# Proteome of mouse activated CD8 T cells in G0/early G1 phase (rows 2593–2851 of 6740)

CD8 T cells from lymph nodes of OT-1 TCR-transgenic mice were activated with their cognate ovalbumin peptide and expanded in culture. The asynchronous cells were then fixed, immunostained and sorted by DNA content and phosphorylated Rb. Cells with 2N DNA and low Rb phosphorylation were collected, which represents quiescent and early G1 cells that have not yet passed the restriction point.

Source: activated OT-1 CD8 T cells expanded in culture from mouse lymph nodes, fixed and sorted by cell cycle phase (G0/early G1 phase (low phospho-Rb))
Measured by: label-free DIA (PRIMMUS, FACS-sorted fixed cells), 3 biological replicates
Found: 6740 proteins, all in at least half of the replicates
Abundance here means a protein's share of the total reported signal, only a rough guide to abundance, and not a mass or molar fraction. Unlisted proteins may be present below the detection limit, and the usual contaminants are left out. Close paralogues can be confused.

GTP-binding protein Rheb (Rheb) [Q921J2]: 34 ppm; Histone acetyltransferase p300 (Ep300) [B2RWS6]: 34 ppm; Hepatocyte growth factor-regulated tyrosine kinase substrate (Hgs) [Q99LI8]: 34 ppm; Zinc transporter 7 (Slc30a7) [Q9JKN1]: 34 ppm; NADH dehydrogenase [ubiquinone] 1 alpha subcomplex assembly factor 2 (Ndufaf2) [Q59J78]: 34 ppm; E3 UFM1-protein ligase 1 (Ufl1) [Q8CCJ3]: 34 ppm; SH2/SH3 adapter protein Nck1 (Nck1) [Q99M51]: 34 ppm; B-cell lymphoma/leukemia 10 (Bcl10) [Q9Z0H7]: 33 ppm; Elongation factor Ts, mitochondrial (Tsfm) [Q9CZR8]: 33 ppm; Polycomb protein Suz12 (Suz12) [Q80U70]: 33 ppm; Meiosis 1 arrest protein (M1ap) [Q9Z0E1]: 33 ppm; ATPase family gene 2 protein homolog A (Afg2a) [Q3UMC0]: 33 ppm; Tapasin-related protein (Tapbpl) [Q8VD31]: 33 ppm; Protein polybromo-1 (Pbrm1) [Q8BSQ9]: 33 ppm; RWD domain-containing protein 1 (Rwdd1) [Q9CQK7]: 33 ppm; Translation initiation factor eIF2 assembly protein (Cdc123) [Q8CII2]: 33 ppm; tRNA (34-2'-O)-methyltransferase regulator WDR6 (Wdr6) [Q99ME2]: 33 ppm; Extended synaptotagmin-2 (Esyt2) [Q3TZZ7]: 33 ppm; ATP-dependent DNA helicase DDX31 (Ddx31) [Q6NZQ2]: 33 ppm; Calponin-3 (Cnn3) [Q9DAW9]: 33 ppm.
DNA excision repair protein ERCC-6-like (Ercc6l) [Q8BHK9]: 33 ppm; Gasdermin-D (Gsdmd) [Q9D8T2]: 33 ppm; Histone-lysine N-methyltransferase SMYD3 (Smyd3) [Q9CWR2]: 33 ppm; Janus kinase and microtubule-interacting protein 1 (Jakmip1) [Q8BVL9]: 33 ppm; RNA polymerase II-associated protein 3 (Rpap3) [Q9D706]: 33 ppm; Kinesin-like protein KIF2C (Kif2c) [Q922S8]: 33 ppm; Receptor expression-enhancing protein 5 (Reep5) [Q60870]: 33 ppm; Peptidyl-tRNA hydrolase 2, mitochondrial (Ptrh2) [Q8R2Y8]: 33 ppm; Prolyl 4-hydroxylase subunit alpha-1 (P4ha1) [Q60715]: 33 ppm; ARF GTPase-activating protein GIT1 (Git1) [Q68FF6]: 33 ppm; Protein NEDD1 (Nedd1) [P33215]: 33 ppm; Programmed cell death protein 1 (Pdcd1) [Q02242]: 33 ppm; Transcription factor Dp-1 (Tfdp1) [Q08639]: 33 ppm; Ras association domain-containing protein 2 (Rassf2) [Q8BMS9]: 33 ppm; Negative elongation factor A (Nelfa) [Q8BG30]: 33 ppm; Nucleolar protein 8 (Nol8) [Q3UHX0]: 33 ppm; Transcription factor JunD (Jund) [P15066]: 33 ppm; CCR4-NOT transcription complex subunit 8 (Cnot8) [Q9D8X5]: 33 ppm; Ubiquitin-like modifier-activating enzyme 6 (Uba6) [Q8C7R4]: 33 ppm; Intercellular adhesion molecule 1 (Icam1) [P13597]: 33 ppm.
TBC domain-containing protein kinase-like protein (Tbck) [Q8BM85]: 33 ppm; tRNA (guanine(37)-N(1))-methyltransferase (Trmt5) [Q9D0C4]: 33 ppm; Presequence protease, mitochondrial (Pitrm1) [Q8K411]: 33 ppm; Cathepsin Z (Ctsz) [Q9WUU7]: 33 ppm; Bifunctional UDP-N-acetylglucosamine 2-epimerase/N-acetylmannosamine kinase (Gne) [Q91WG8]: 33 ppm; ETS-related transcription factor Elf-1 (Elf1) [Q60775]: 33 ppm; Ubiquitin-conjugating enzyme E2 Q1 (Ube2q1) [Q7TSS2]: 33 ppm; UDP-N-acetylhexosamine pyrophosphorylase-like protein 1 (Uap1l1) [Q3TW96]: 33 ppm; Fructose-bisphosphate aldolase C (Aldoc) [P05063]: 33 ppm; Nuclear respiratory factor 1 (Nrf1) [Q9WU00]: 33 ppm; Small ribosomal subunit protein mS26 (Mrps26) [Q80ZS3]: 33 ppm; Pyruvate dehydrogenase protein X component, mitochondrial (Pdhx) [Q8BKZ9]: 32 ppm; Pre-mRNA-splicing factor CWC22 homolog (Cwc22) [Q8C5N3]: 32 ppm; Small integral membrane protein 20 (Smim20) [D3Z7Q2]: 32 ppm; Dynactin subunit 4 (Dctn4) [Q8CBY8]: 32 ppm; Tyrosine-protein phosphatase non-receptor type 7 (Ptpn7) [Q8BUM3]: 32 ppm; Signal peptidase complex catalytic subunit SEC11C (Sec11c) [Q9D8V7]: 32 ppm; Large ribosomal subunit protein mL40 (Mrpl40) [Q9Z2Q5]: 32 ppm; Zinc finger CCCH domain-containing protein 14 (Zc3h14) [Q8BJ05]: 32 ppm; NEDD4 family-interacting protein 1 (Ndfip1) [Q8R0W6]: 32 ppm.
Sigma non-opioid intracellular receptor 1 (Sigmar1) [O55242]: 32 ppm; U6 snRNA-associated Sm-like protein LSm7 (Lsm7) [Q9CQQ8]: 32 ppm; Acyl-coenzyme A thioesterase 13 (Acot13) [Q9CQR4]: 32 ppm; Inactive phospholipase C-like protein 2 (Plcl2) [Q8K394]: 32 ppm; rRNA-processing protein FCF1 homolog (Fcf1) [Q9CTH6]: 32 ppm; T-complex protein 11-like protein 2 (Tcp11l2) [Q8K1H7]: 32 ppm; Transmembrane protein 263 (Tmem263) [Q9DAM7]: 32 ppm; NF-kappa-B-repressing factor (Nkrf) [Q8BY02]: 32 ppm; Mortality factor 4-like protein 1 (Morf4l1) [P60762]: 32 ppm; HBS1-like protein (Hbs1l) [Q69ZS7]: 32 ppm; Gelsolin (Gsn) [P13020]: 32 ppm; YTH domain-containing family protein 2 (Ythdf2) [Q91YT7]: 32 ppm; RNA polymerase-associated protein RTF1 homolog (Rtf1) [A2AQ19]: 32 ppm; Cytohesin-4 (Cyth4) [Q80YW0]: 32 ppm; Active breakpoint cluster region-related protein (Abr) [Q5SSL4]: 32 ppm; Selenide, water dikinase 2 (Sephs2) [P97364]: 32 ppm; Engulfment and cell motility protein 2 (Elmo2) [Q8BHL5]: 32 ppm; Lipopolysaccharide-responsive and beige-like anchor protein (Lrba) [Q9ESE1]: 32 ppm; Queuosine 5'-phosphate N-glycosylase/hydrolase (QNG1) [G3X8U3]: 32 ppm; 28S rRNA (uridine-N(3))-methyltransferase (Spout1) [Q3UHX9]: 32 ppm.
DNA methyltransferase 1-associated protein 1 (Dmap1) [Q9JI44]: 32 ppm; Endoribonuclease LACTB2 (Lactb2) [Q99KR3]: 32 ppm; Vacuolar protein sorting-associated protein 4A (Vps4a) [Q8VEJ9]: 32 ppm; Lymphotoxin-alpha (Lta) [P09225]: 32 ppm; Rho-associated protein kinase 2 (Rock2) [P70336]: 32 ppm; Erbin (Erbin) [Q80TH2]: 32 ppm; Lysosome-associated membrane glycoprotein 2 (Lamp2) [P17047]: 32 ppm; Protein HIRA (Hira) [Q61666]: 32 ppm; Ras-related GTP-binding protein C (Rragc) [Q99K70]: 32 ppm; NADH dehydrogenase [ubiquinone] 1 beta subcomplex subunit 6 (Ndufb6) [Q3UIU2]: 32 ppm; Ethanolamine kinase 1 (Etnk1) [Q9D4V0]: 32 ppm; Band 4.1-like protein 3 (Epb41l3) [Q9WV92]: 32 ppm; NADH dehydrogenase [ubiquinone] 1 beta subcomplex subunit 7 (Ndufb7) [Q9CR61]: 32 ppm; Importin-11 (Ipo11) [Q8K2V6]: 32 ppm; Activator of basal transcription 1 (Abt1) [Q9QYL7]: 32 ppm; Ubiquitin-conjugating enzyme E2 E3 (Ube2e3) [P52483]: 31 ppm; Syntaxin-4 (Stx4) [P70452]: 31 ppm; EH domain-binding protein 1-like protein 1 (Ehbp1l1) [Q99MS7]: 31 ppm; Phosphopentomutase (Pgm2) [Q7TSV4]: 31 ppm; DNA ligase 3 (Lig3) [P97386]: 31 ppm.
G protein-coupled receptor kinase 6 (Grk6) [O70293]: 31 ppm; ADP-ribosylation factor-like protein 8A (Arl8a) [Q8VEH3]: 31 ppm; Transmembrane emp24 domain-containing protein 4 (Tmed4) [Q8R1V4]: 31 ppm; Schlafen family member 1 (Slfn1) [Q9Z0I7]: 31 ppm; Lipid droplet-associated hydrolase (Ldah) [Q8BVA5]: 31 ppm; Friend leukemia integration 1 transcription factor (Fli1) [P26323]: 31 ppm; Growth hormone-inducible transmembrane protein (Ghitm) [Q91VC9]: 31 ppm; DNA repair protein XRCC1 (Xrcc1) [Q60596]: 31 ppm; T-cell receptor beta-2 chain C region (P01851): 31 ppm; Ganglioside GM2 activator (Gm2a) [Q60648]: 31 ppm; CWF19-like protein 1 (Cwf19l1) [Q8CI33]: 31 ppm; Immunity-related GTPase family M protein 2 (Irgm2) [A0A140LIF8]: 31 ppm; Lymphokine-activated killer T-cell-originated protein kinase (Pbk) [Q9JJ78]: 31 ppm; Integrator complex subunit 7 (Ints7) [Q7TQK1]: 31 ppm; DCC-interacting protein 13-alpha (Appl1) [Q8K3H0]: 31 ppm; UBX domain-containing protein 8 (Ubxn8) [Q9QZ49]: 31 ppm; Mediator of RNA polymerase II transcription subunit 25 (Med25) [Q8VCB2]: 31 ppm; Rab9 effector protein with kelch motifs (Rabepk) [Q8VCH5]: 31 ppm; Plasminogen receptor (KT) (Plgrkt) [Q9D3P8]: 31 ppm; Coiled-coil domain-containing protein 22 (Ccdc22) [Q9JIG7]: 31 ppm.
Mitochondrial import inner membrane translocase subunit Tim23 (Timm23) [Q9WTQ8]: 31 ppm; Cilia- and flagella-associated protein 20 (Cfap20) [Q8BTU1]: 31 ppm; Beta-centractin (Actr1b) [Q8R5C5]: 31 ppm; DNA-(apurinic or apyrimidinic site) endonuclease 2 (Apex2) [Q68G58]: 31 ppm; Galectin-9 (Lgals9) [O08573]: 31 ppm; Anaphase-promoting complex subunit CDC26 (Cdc26) [Q99JP4]: 31 ppm; Eukaryotic translation initiation factor 4E type 2 (Eif4e2) [Q8BMB3]: 31 ppm; Elongin-A (Eloa) [Q8CB77]: 31 ppm; Periodic tryptophan protein 1 homolog (Pwp1) [Q99LL5]: 31 ppm; Coiled-coil domain-containing protein 93 (Ccdc93) [Q7TQK5]: 31 ppm; Nucleoporin NUP188 (Nup188) [Q6ZQH8]: 31 ppm; Medium-chain acyl-CoA ligase ACSF2, mitochondrial (Acsf2) [Q8VCW8]: 31 ppm; Forkhead box protein P1 (Foxp1) [P58462]: 31 ppm; WASH complex subunit 5 (Washc5) [Q8C2E7]: 31 ppm; TNFAIP3-interacting protein 1 (Tnip1) [Q9WUU8]: 31 ppm; Protein HTATIP2 (Htatip2) [Q9Z2G9]: 31 ppm; Protein mono-ADP-ribosyltransferase PARP14 (Parp14) [Q2EMV9]: 31 ppm; Phospholipid scramblase 1 (Plscr1) [Q9JJ00]: 31 ppm; MICOS complex subunit Mic27 (Apool) [Q78IK4]: 31 ppm; Probable aminopeptidase NPEPL1 (Npepl1) [Q6NSR8]: 31 ppm.
N-alpha-acetyltransferase 30 (Naa30) [Q8CES0]: 31 ppm; Nuclear factor of activated T-cells, cytoplasmic 1 (Nfatc1) [O88942]: 31 ppm; Cyclin-L2 (Ccnl2) [Q9JJA7]: 31 ppm; Zinc finger MYND domain-containing protein 11 (Zmynd11) [Q8R5C8]: 31 ppm; Protein YIPF4 (Yipf4) [Q8C407]: 31 ppm; RING-type E3 ubiquitin-protein ligase PPIL2 (Ppil2) [Q9D787]: 31 ppm; Protein LTV1 homolog (Ltv1) [Q6NSQ7]: 31 ppm; 7-dehydrocholesterol reductase (Dhcr7) [O88455]: 31 ppm; OTU domain-containing protein 4 (Otud4) [B2RRE7]: 31 ppm; Protein KTI12 homolog (Kti12) [Q9D1R2]: 31 ppm; SAM domain-containing protein SAMSN-1 (Samsn1) [P57725]: 31 ppm; Basement membrane-specific heparan sulfate proteoglycan core protein (Hspg2) [Q05793]: 31 ppm, seen in 2 of 3; Carnitine O-palmitoyltransferase 2, mitochondrial (Cpt2) [P52825]: 31 ppm; Large ribosomal subunit protein mL43 (Mrpl43) [Q99N89]: 30 ppm; RNA 3'-terminal phosphate cyclase (RtcA) [Q9D7H3]: 30 ppm; Pleckstrin homology domain-containing family H member 2 (Plekhh2) [Q8C115]: 30 ppm; Caspase recruitment domain-containing protein 11 (Card11) [Q8CIS0]: 30 ppm; E3 ubiquitin-protein ligase CHIP (Stub1) [Q9WUD1]: 30 ppm; Protein sel-1 homolog 1 (Sel1l) [Q9Z2G6]: 30 ppm; Guanine nucleotide-binding protein G(I)/G(S)/G(O) subunit gamma-10 (Gng10) [Q9CXP8]: 30 ppm.
GPI-anchor transamidase (Pigk) [Q9CXY9]: 30 ppm; Protein mono-ADP-ribosyltransferase PARP3 (Parp3) [Q3ULW8]: 30 ppm; DNA polymerase epsilon catalytic subunit A (Pole) [Q9WVF7]: 30 ppm; Lipoamide acyltransferase component of branched-chain alpha-keto acid dehydrogenase complex, mitochondrial (Dbt) [P53395]: 30 ppm; SWI/SNF-related matrix-associated actin-dependent regulator of chromatin subfamily D member 1 (Smarcd1) [Q61466]: 30 ppm; Calcium/calmodulin-dependent protein kinase type II subunit delta (Camk2d) [Q6PHZ2]: 30 ppm; Probable ribosome biogenesis protein RLP24 (Rsl24d1) [Q99L28]: 30 ppm; Anaphase-promoting complex subunit 5 (Anapc5) [Q8BTZ4]: 30 ppm; Poly [ADP-ribose] polymerase 2 (Parp2) [O88554]: 30 ppm; Serine/threonine-protein phosphatase 2A 56 kDa regulatory subunit gamma isoform (Ppp2r5c) [Q60996]: 30 ppm; Coiled-coil domain-containing protein 25 (Ccdc25) [Q78PG9]: 30 ppm; Chromodomain-helicase-DNA-binding protein 8 (Chd8) [Q09XV5]: 30 ppm; Isovaleryl-CoA dehydrogenase, mitochondrial (Ivd) [Q9JHI5]: 30 ppm; Exocyst complex component 2 (Exoc2) [Q9D4H1]: 30 ppm; RNA-binding protein 5 (Rbm5) [Q91YE7]: 30 ppm; Phospholipid-transporting ATPase IF (Atp11b) [Q6DFW5]: 30 ppm; Thioredoxin-related transmembrane protein 2 (Tmx2) [Q9D710]: 30 ppm; HAUS augmin-like complex subunit 4 (Haus4) [Q8BFT2]: 30 ppm; PRA1 family protein 2 (Praf2) [Q9JIG8]: 30 ppm; FXYD domain-containing ion transport regulator 5 (Fxyd5) [P97808]: 30 ppm.
Negative elongation factor D (Nelfcd) [Q922L6]: 30 ppm; Mannosyl-oligosaccharide 1,2-alpha-mannosidase IB (Man1a2) [P39098]: 30 ppm; Integrator complex subunit 12 (Ints12) [Q9D168]: 30 ppm; Regulator of nonsense transcripts 2 (Upf2) [A2AT37]: 30 ppm; RNA-binding protein 38 (Rbm38) [Q62176]: 30 ppm; MRG/MORF4L-binding protein (Mrgbp) [Q9DAT2]: 30 ppm; Solute carrier family 12 member 7 (Slc12a7) [Q9WVL3]: 30 ppm; Diacylglycerol kinase alpha (Dgka) [O88673]: 30 ppm; Polymerase delta-interacting protein 2 (Poldip2) [Q91VA6]: 30 ppm; Microfibrillar-associated protein 1A (Mfap1a/Mfap1b) [C0HKD8]: 30 ppm; Interferon-activable protein 203 (Ifi203) [O35368]: 30 ppm; Tumor necrosis factor alpha-induced protein 8-like protein 2 (Tnfaip8l2) [Q9D8Y7]: 30 ppm; tRNA N(3)-cytidine methyltransferase METTL2 (Mettl2) [Q8BMK1]: 30 ppm; Protein THEM6 (Them6) [Q80ZW2]: 30 ppm; tRNA (guanine-N(7)-)-methyltransferase (Mettl1) [Q9Z120]: 30 ppm; DNA-directed RNA polymerase I subunit RPA49 (Polr1e) [Q8K202]: 30 ppm; Geranylgeranyl transferase type-2 subunit alpha (Rabggta) [Q9JHK4]: 30 ppm; ER membrane protein complex subunit 8 (Emc8) [O70378]: 30 ppm; NADH dehydrogenase [ubiquinone] 1 alpha subcomplex subunit 5 (Ndufa5) [Q9CPP6]: 30 ppm; DnaJ homolog subfamily C member 11 (Dnajc11) [Q5U458]: 30 ppm.
N-alpha-acetyltransferase 40 (Naa40) [Q8VE10]: 30 ppm; Ceramide glucosyltransferase (Ugcg) [O88693]: 30 ppm; L-lactate dehydrogenase B chain (Ldhb) [P16125]: 30 ppm; Kinesin light chain 2 (Klc2) [O88448]: 30 ppm; Mediator of RNA polymerase II transcription subunit 1 (Med1) [Q925J9]: 30 ppm; ER membrane protein complex subunit 4 (Emc4) [Q9CZX9]: 30 ppm; Chromosome alignment-maintaining phosphoprotein 1 (Champ1) [Q8K327]: 30 ppm; Brefeldin A-inhibited guanine nucleotide-exchange protein 2 (Arfgef2) [A2A5R2]: 30 ppm; Transmembrane protein 126A (Tmem126a) [Q9D8Y1]: 30 ppm; MOB kinase activator 3A (Mob3a) [Q8BSU7]: 30 ppm; 1-phosphatidylinositol 4,5-bisphosphate phosphodiesterase gamma-1 (Plcg1) [Q62077]: 30 ppm; E3 ubiquitin-protein ligase RBBP6 (Rbbp6) [P97868]: 30 ppm; Glycylpeptide N-tetradecanoyltransferase 2 (Nmt2) [O70311]: 30 ppm; Ras-related protein Rab-33B (Rab33b) [O35963]: 30 ppm; UDP-glucose 4-epimerase (Gale) [Q8R059]: 30 ppm; Transcription factor A, mitochondrial (Tfam) [P40630]: 30 ppm; Endoplasmic reticulum transmembrane helix translocase (Atp13a1) [Q9EPE9]: 30 ppm; Regulator of microtubule dynamics protein 3 (Rmdn3) [Q3UJU9]: 30 ppm; Surfeit locus protein 1 (Surf1) [P09925]: 30 ppm; Large ribosomal subunit protein mL62 (Mrpl58) [Q8R035]: 30 ppm.
5'-AMP-activated protein kinase subunit gamma-1 (Prkag1) [O54950]: 30 ppm; Beta-1,4-galactosyltransferase 1 (B4galt1) [P15535]: 30 ppm; E3 ubiquitin-protein ligase RING2 (Rnf2) [Q9CQJ4]: 30 ppm; Protein pelota homolog (Pelo) [Q80X73]: 29 ppm; Tumor protein p53-inducible protein 11 (Trp53i11) [Q4QQM4]: 29 ppm; Vacuolar ATPase assembly protein VMA22 (Vma22) [Q8VE99]: 29 ppm; MAP kinase-activated protein kinase 2 (Mapkapk2) [P49138]: 29 ppm; Large ribosomal subunit protein bL19m (Mrpl19) [Q9D338]: 29 ppm; FMR1-interacting protein NUFIP2 (Nufip2) [Q5F2E7]: 29 ppm; Annexin A4 (Anxa4) [P97429]: 29 ppm; Armadillo repeat-containing protein 1 (Armc1) [Q9D7A8]: 29 ppm; Metal-response element-binding transcription factor 2 (Mtf2) [Q02395]: 29 ppm; UTP--glucose-1-phosphate uridylyltransferase (Ugp2) [Q91ZJ5]: 29 ppm; Mitochondrial Rho GTPase 2 (Rhot2) [Q8JZN7]: 29 ppm; Microtubule-associated protein 6 (Map6) [Q7TSJ2]: 29 ppm; TRAF-type zinc finger domain-containing protein 1 (Trafd1) [Q3UDK1]: 29 ppm; Ribosomal oxygenase 1 (Riox1) [Q9JJF3]: 29 ppm; DNA/RNA-binding protein KIN17 (Kin) [Q8K339]: 29 ppm; Zinc finger protein 346 (Znf346) [Q9R0B7]: 29 ppm; Neurolysin, mitochondrial (Nln) [Q91YP2]: 29 ppm.
Iron-sulfur cluster co-chaperone protein HscB (Hscb) [Q8K3A0]: 29 ppm; F-box only protein 6 (Fbxo6) [Q9QZN4]: 29 ppm; MICOS complex subunit MIC13 (Micos13) [Q8R404]: 29 ppm; Vacuolar protein sorting-associated protein 28 homolog (Vps28) [Q9D1C8]: 29 ppm; Leucine-rich repeat protein SHOC-2 (Shoc2) [O88520]: 29 ppm; COMM domain-containing protein 10 (Commd10) [Q8JZY2]: 29 ppm; RAC-alpha serine/threonine-protein kinase (Akt1) [P31750]: 29 ppm; NADH dehydrogenase [ubiquinone] 1 alpha subcomplex subunit 2 (Ndufa2) [Q9CQ75]: 29 ppm; Peflin (Pef1) [Q8BFY6]: 29 ppm; B-cell receptor-associated protein 29 (Bcap29) [Q61334]: 29 ppm; Transmembrane protein 87A (Tmem87a) [Q8BXN9]: 29 ppm; Interferon-inducible GTPase 1 (Iigp1) [Q9QZ85]: 29 ppm; TBC1 domain family member 1 (Tbc1d1) [Q60949]: 29 ppm; Mitochondrial Rho GTPase 1 (Rhot1) [Q8BG51]: 29 ppm; 18S rRNA (guanine-N(7))-methyltransferase (Bud23) [Q9CY21]: 29 ppm; Derlin-2 (Derl2) [Q8BNI4]: 29 ppm; Phospholipid hydroperoxide glutathione peroxidase GPX4 (Gpx4) [O70325]: 29 ppm; Protein-lysine N-trimethyltransferase SMYD5 (Smyd5) [Q3TYX3]: 29 ppm; Squalene monooxygenase (Sqle) [P52019]: 29 ppm.